**Irf8 – Interferon regulatory factor 8, Mus musculus**

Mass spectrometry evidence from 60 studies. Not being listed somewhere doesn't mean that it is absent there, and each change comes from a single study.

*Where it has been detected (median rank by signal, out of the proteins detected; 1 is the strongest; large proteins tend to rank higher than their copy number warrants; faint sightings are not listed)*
MutuDC cells [no. 290 of 6400 (1 study)]
T-cell blasts [no. 1100 of 4100 (1 study)]
spleen B cells [no. 1500 of 5900 (2 studies, 1300 to 1600)]
B cells [no. 1500 of 6000 (3 studies, 1500 to 1800)]
bone marrow monocytes [no. 1400 of 4100 (1 study)]
microglia [no. 1900 of 6300 (7 studies, 1600 to 2900)]
bone marrow inflammatory monocytes [no. 2000 of 6700 (1 study)]
natural killer cells [no. 1700 of 4600 (2 studies, 1100 to 2300)]
activated B cells [no. 2300 of 7800 (2 studies, 1200 to 3300)]
AML cells [no. 2000 of 5600 (1 study)]
spinal cord macrophages [no. 2700 of 8400 (1 study)]
marginal zone B cells [no. 2100 of 4900 (1 study)]
splenic marginal zone B cells [no. 2100 of 4900 (1 study)]
splenic red pulp macrophages [no. 2500 of 6400 (1 study)]
CD8+ T cells [no. 2600 of 6900 (4 studies, 700 to 3200)]
blood progenitor cells [no. 2900 of 8300 (1 study)]
CD4+ T cells [no. 2800 of 7100 (3 studies, 2100 to 2800)]
lineage-negative bone marrow cells [no. 2200 of 4000 (1 study)]
cytotoxic T cells [no. 3100 of 6700 (4 studies, 2600 to 3500)]
cultured microglia [no. 3300 of 7000 (1 study)]
spleen [no. 3200 of 6600 (7 studies, 1800 to 4500)]
activated splenocytes [no. 2800 of 5000 (1 study)]
bone marrow-derived macrophages [no. 3500 of 7200 (2 studies, 3300 to 3800)]
activated CD4+ T cells [no. 2900 of 4400 (1 study)]
preosteoclasts [no. 3400 of 5600 (1 study)]
J774A.1 cells [no. 3600 of 5900 (1 study)]
pelvis [no. 3900 of 6100 (1 study)]
peritoneal macrophages [no. 4200 of 6800 (1 study)]
blood myeloid cells [no. 4100 of 6000 (1 study)]
RAW264.7 cells [no. 4200 of 6200 (1 study)]
Th2 cells [no. 4500 of 7200 (1 study)]
T cells [no. 4600 of 7400 (1 study)]
IMG microglial cells [no. 5200 of 8100 (1 study)]
BV-2 cells [no. 5600 of 8100 (1 study)]

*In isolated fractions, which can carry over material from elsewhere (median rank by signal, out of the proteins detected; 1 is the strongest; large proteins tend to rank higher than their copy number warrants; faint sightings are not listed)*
bone marrow, cytoplasm [no. 1400 of 7300 (1 study)]

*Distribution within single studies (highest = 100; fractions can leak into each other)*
microglia 100, cultured microglia 21, BV-2 cells 4

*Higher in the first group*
Eif4a1 knockout vs wild type — splenic B cells from Cd23-cre mice activated for 24 h on CD40L-expressing feeder cells with IL-4 — 1.5-fold (n=3)
LPS + IL-4 stimulation vs naive — primary B cells from mouse lymph nodes, activated in culture — 1.6-fold (n=3)
anti-CD40 (40 h) vs naive — B cells purified from lymph nodes of adult C57BL/6 mice — 1.6-fold (n=3)
anti-CD40 + IL-4 (40 h) vs naive — B cells purified from lymph nodes of adult C57BL/6 mice — 2.2-fold (n=3)
anti-IgM (40 h) vs naive — B cells purified from lymph nodes of adult C57BL/6 mice — 1.7-fold (n=3)
anti-IgM + anti-CD40 (40 h) vs naive — B cells purified from lymph nodes of adult C57BL/6 mice — 2.8-fold (n=3); this study has 2 more such comparisons
GATA-2 -77 enhancer mutant vs wild type — FACS-sorted blood progenitor cells from mice — 2.6-fold (n=3)
CD3/CD28 activation for 24 h vs non-stimulated, empty vector — primary CD4+ T cells from mice transduced with an empty vector — 5.3-fold (n=4)
CD3/CD28 activation for 48 h vs non-stimulated, empty vector — primary CD4+ T cells from mice transduced with an empty vector — 2.2-fold (n=4)
CD3/CD28 stimulation for 48 h vs not stimulated, Foxk1 knockout — CD8+ T cells from wild-type mice — 30-fold (n=4)
DSS colitis day 10 vs healthy — decellularized extracellular matrix of colon from mice — 2.1-fold (n=5)
4.5 h anti-CD3 restimulation vs IL-2 only, wild type — in vitro activated cytotoxic T lymphocytes from mouse, maintained in IL-2 — 3.3-fold (n=4)
4.5 h anti-CD3 restimulation vs IL-2 only, Usp30 knockout — in vitro activated cytotoxic T lymphocytes from mouse, maintained in IL-2 — 3.1-fold (n=4)
TCR restimulation (4 h) vs unstimulated — cytotoxic CD8+ T cells (CTL) generated in culture from P14 TCR-transgenic mouse lymphocytes — 5.3-fold (n=3)
anti-CD3 restimulation (4.5 h) vs IL-2 maintained unstimulated, both untreated — mouse cytotoxic T lymphocytes (CD8+ effector T cells) expanded in culture — 2.7-fold (n=4)
wild-type Citrobacter rodentium infection vs uninfected — intestinal epithelial cells isolated from the colon of mice — 1.7-fold (n=2)
4 weeks vs 1 week of age — spleen of C57BL/6J mice — 2.4-fold (n=10)

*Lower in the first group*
methyl beta-cyclodextrin (24 h) vs vehicle — membrane fraction of bone marrow cells from INR leukemic mice cultured ex vivo — 1.5-fold (n=3)
PD184352 (2 uM) vs no inhibitor, both GP33-stimulated for 24 h — CD8 T cells sorted from lymph nodes of P14 TCR-transgenic mice after in vitro peptide stimulation — 2.9-fold (n=3)
cycloheximide vs none, during 4.5 h anti-CD3 restimulation, wild type — in vitro activated cytotoxic T lymphocytes from mouse, maintained in IL-2 — 11-fold (n=4)
cycloheximide vs none, during 4.5 h anti-CD3 restimulation, Usp30 knockout — in vitro activated cytotoxic T lymphocytes from mouse, maintained in IL-2 — 8.1-fold (n=4)
actinomycin D vs DMSO in anti-CD3-stimulated cells (4 h) — in vitro-differentiated OT-I effector cytotoxic T lymphocytes from mouse splenocytes — 4.9-fold (n=4)
LPS (24 h) vs untreated, in wild type cells — immortalized adult-derived mouse microglial (IMG) cells — 2.5-fold (n=3)
LPS (24 h) vs untreated, in Kdm5b knockout cells — immortalized adult-derived mouse microglial (IMG) cells — 2-fold (n=3)
CpG vs mock — MutuDC dendritic cell line from mouse — 20-fold (n=3)
bafilomycin A1 vs mock — MutuDC dendritic cell line from mouse — 1.8-fold (n=3)
cold (5 °C) vs thermoneutral (30 °C), 3 weeks — subcutaneous white adipose tissue of male C57BL/6J mice — 2.2-fold (n=5)

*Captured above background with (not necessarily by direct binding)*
wild-type Emu enhancer bait vs Emu enhancer with reversed CORE sequence bait — DNA pull-downs from nuclear extracts of mouse 38B9 pre-B lymphoma cells — 5.6-fold (n=6)

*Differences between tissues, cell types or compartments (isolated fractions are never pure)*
CD11b-high vs CD11b-low precursors, both from control mice — Mus musculus bone marrow monocytes — 1.8-fold lower (n=4)
pDC vs cDC2 — Mus musculus — 10-fold higher (n=4)
TIS vs parental cell lysate — Mus musculus T-cell blasts — 16-fold lower (n=3)
exosomes vs parental cell lysate — Mus musculus T-cell blasts — 2.7-fold lower (n=3)
exosomes vs parental cell lysate — Mus musculus T-cell blasts — 1.6-fold lower (n=3)
thymus vs spleen — Mus musculus — quantified only in spleen (n=3)